Title: CTP_transf_like domain-containing protein (A0A0D9R891) in Chlorocebus sabaeus

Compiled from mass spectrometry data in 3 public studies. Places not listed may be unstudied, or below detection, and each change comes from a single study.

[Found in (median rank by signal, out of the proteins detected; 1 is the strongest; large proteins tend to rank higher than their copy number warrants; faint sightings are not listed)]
  Vero E6 cells (Chlorocebus sabaeus with Severe acute respiratory syndrome coronavirus 2) [#2500 of 4300 (2 studies, 1700 to 3300)]
  COS-7 cells [#3700 of 7900 (1 study)]
  Vero E6 cells [#3300 of 6100 (1 study)]